Danio rerio Carbonic anhydrase (ca6)

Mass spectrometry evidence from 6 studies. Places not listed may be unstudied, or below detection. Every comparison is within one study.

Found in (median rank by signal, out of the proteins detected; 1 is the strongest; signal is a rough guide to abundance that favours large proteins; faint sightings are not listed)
  ventricle	#500 of 5000 (1 study)
  heart	#580 of 1200 (1 study)
  atrium	#1400 of 5300 (1 study)
  larval trunk	#1900 of 5700 (1 study)
  larva	#2400 of 6000 (1 study)
  sperm	#2500 of 4700 (1 study)
  embryo	#3600 of 7700 (1 study)